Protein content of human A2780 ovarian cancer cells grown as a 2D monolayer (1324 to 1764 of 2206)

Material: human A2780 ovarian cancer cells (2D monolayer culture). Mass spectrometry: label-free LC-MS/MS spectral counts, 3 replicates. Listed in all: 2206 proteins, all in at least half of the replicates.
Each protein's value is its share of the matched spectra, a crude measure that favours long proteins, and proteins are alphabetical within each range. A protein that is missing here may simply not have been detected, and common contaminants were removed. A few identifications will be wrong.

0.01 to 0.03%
- ABHD10
- ABRACL
- ACBD3
- ACOT9
- ACOX1
- ACYP1
- ADI1
- ADO
- ADPRS
- ADSS2
- AGK
- AIP
- AKT1S1
- ALCAM
- ALDH6A1
- ALDH9A1
- ALKBH5
- APOOL
- APPL1
- ARFGAP2
- ARHGEF2
- ARL2
- ARL6IP4
- ARMC6
- ARPC1B
- ARPC3
- ARPC5L
- ARSB
- ASH2L
- ASS1
- ATF2
- ATP1A1/ATP1A3
- ATP5MG
- ATP6V1F
- ATXN10
- BAG4
- BAG5
- BAG6
- BAX
- BLOC1S1
- BLOC1S2
- BLOC1S5
- BOD1
- BOLA1
- BOP1
- C9orf40
- CA2
- CAAP1
- CAP2
- CASP1
- CAT
- CBFB
- CBX8
- CCAR1
- CCDC12
- CD276
- CD2BP2
- CDK11B/CDK11A
- CDK2AP1
- CDK5
- CDKN2AIP
- CFL2
- CHAMP1
- CHERP
- CHMP4B
- CLINT1
- CLIP1
- CLNS1A
- CLPP
- CLTB
- CMBL
- CNPY3
- COA4
- COA7
- COMMD1
- COMMD9
- COPA
- COPS2
- COPS9
- COQ9
- COX4I1
- COX7A2
- COX7A2L
- CREM
- CRIP2
- CSDE1
- CSNK2A1
- CSTF1
- CTNNA1
- CTSC
- CUSTOS
- CZIB
- DAG1
- DCTD
- DCTPP1
- DDX50
- DHODH
- DIS3
- DKC1
- DLG1
- DLX1/DLX6
- DLX5/DLX2
- DNAJC19
- DNAJC9
- DNPEP
- DPH2
- DPP3
- DUSP12
- EBNA1BP2
- EIF1B
- EIF3E
- EIF3H
- EMC2
- EMD
- EML4
- ENOPH1
- ERC1
- ERLEC1
- ESYT1
- EXOSC4
- EXOSC5
- FADD
- FAF2
- FAHD1
- FAM136A
- FAM50A/FAM50B
- FAU
- FHL1
- FIS1
- FKBP2
- FKBP8
- FOXK1
- FXR2
- GALE
- GAMT
- GBA1
- GEMIN7
- GET3
- GFM1
- GIGYF2
- GIPC1
- GLRX
- GLUL
- GMPR2
- GNL3
- GNPDA1
- GOLGA2
- GPD2
- GPS1
- GPX1
- GRIPAP1
- GTF2B
- GTF2E1
- GTF2H1
- GUK1
- H1-2
- H1-3
- H2AX/H2AC21/H2AC1
- H2AZ1/H2AZ2
- HAX1
- HDAC2
- HDHD2
- HEXIM1
- HGH1
- HGS
- HIGD1A
- HS1BP3
- HTRA2
- IARS2
- IFT27
- IKBIP
- IPO4
- IPO7
- IRGQ
- ISG15
- IVD
- IWS1
- KIAA1191
- KPNA4
- KYAT3
- L2HGDH
- LACTB2
- LAMTOR3
- LARP4
- LARP4B
- LEO1
- LIMS1
- LIN7A/LIN7C
- LRRC20
- LRRFIP2
- LSM1
- LSM12
- LSM14B
- LSM3
- LYSMD1
- LZTFL1
- MAGED2
- MAK16
- MAX
- MED11
- MED8
- MESD
- METAP2
- MGME1
- MMTAG2
- MRGBP
- MRPL1
- MRPL10
- MRPL13
- MRPL15
- MRPL2
- MRPL23
- MRPL28
- MRPL3
- MRPL33
- MRPL39
- MRPL40
- MRPL45
- MRPL52
- MRPL58
- MRPL9
- MRPS35
- MRPS5
- MRPS6
- MRPS7
- MSRB3
- MT-CO2
- MTA2
- MTFR1L
- MYCBP
- MYDGF
- MYG1
- MZT2B/MZT2A
- NADK2
- NAPB
- NAXE
- NCSTN
- NDRG3
- NDUFA12
- NDUFA7
- NDUFA9
- NDUFAF3
- NDUFB9
- NDUFV1
- NFS1
- NFYB
- NIF3L1
- NIFK
- NIPSNAP2
- NME1
- NME4
- NMI
- NOP2
- NOSIP
- NQO2
- NUDT2
- NUP37
- NUP54
- NUP58
- NUP88
- NXN
- OTOA
- OTUB1
- OVCA2
- OXSR1
- PACSIN2
- PAFAH1B1
- PAIP1
- PARD6B
- PBX2
- PCBD1
- PCM1
- PCYT1A
- PDCD6
- PDHX
- PDLIM7
- PDRG1
- PELP1
- PEPD
- PEX14
- PGM3
- PGRMC1
- PGRMC2
- PHACTR4
- PHF6
- PI15
- PIH1D1
- PITHD1
- PLOD1
- PLRG1
- PMM2
- PNISR
- POLDIP2
- POLR1G
- POLR2E
- POLR2H
- POLR2M
- PPIE
- PPME1
- PPOX
- PPP1CA
- PPP1CB
- PPP1R10
- PPP1R18
- PPP1R9B
- PPP2CB/PPP2CA
- PRCP
- PRDX4
- PRKRA
- PRPF4
- PRPF40A
- PRPSAP1
- PSMD1
- PSMD8
- PSME3IP1
- PSMG1
- PTK7
- PTPA
- PUDP
- PURB
- PUS7
- RAB25/RAB11A/RAB11B
- RAB6A
- RAMACL
- RBM12
- RBM26
- RBMS1
- RBX1
- RCOR3
- REXO2
- RFC2
- RFC3
- RFXAP
- RGS10
- RHOA
- RNPEP
- RNPS1
- RPL13A/RPL13AP3
- RPL18
- RPL29
- RPL35
- RPS26/RPS26P11
- RPS27/RPS27L
- RPS29
- RPUSD2
- RRP9
- RSRC2
- RTCA
- RTF1
- SAP18
- SAP30
- SAR1A
- SDF2
- SDR39U1
- SEC23A
- SELENOF
- SEPTIN10
- SF3B5
- SGF29
- SH3GLB2
- SIN3A
- SIX4
- SLC25A6
- SMARCC2
- SMARCE1
- SMC1A
- SNAP29
- SNAP91
- SNAPIN
- SNRPGP15/SNRPG
- SP1
- SPATS2
- SRI
- SRRM1
- STAM
- STAU2
- SUMO2
- SYAP1
- TACO1
- TAF10
- TAF4
- TAF9/TAF9B
- TANK
- TATDN1
- TBL1XR1
- TCEAL4/TCEAL2
- TFAM
- TFRC
- TGFB1I1
- TIMM50
- TMED10
- TMED9
- TMSB15A/TMSB15B
- TNRC6B
- TOLLIP
- TOM1
- TOMM6
- TOR1AIP1
- TOX3/TOX4/TOX
- TRA2B
- TRIP6
- TRMT1
- TRMT5
- TRMT61A
- TRPT1
- TSEN34
- TSN
- TTC4
- TUBAL3
- TUBB2A/TUBB2B
- TWF1
- TXLNGY/TXLNG
- TXN2
- UACA
- UBE2E1/UBE2E2
- UBLCP1
- UBXN7
- UCHL3
- USF1
- USO1
- USP39
- USP7
- VARS1
- VPS25
- VTA1
- WDR26
- WDR44
- WDR5
- WDR82
- WTAP
- XPO1
- XRN2
- YBX2
- YTHDF3/YTHDF1
- ZC3H18
- ZC3H4
- ZC3HAV1
- ZCCHC3
- ZFR
- ZNF346
- ZW10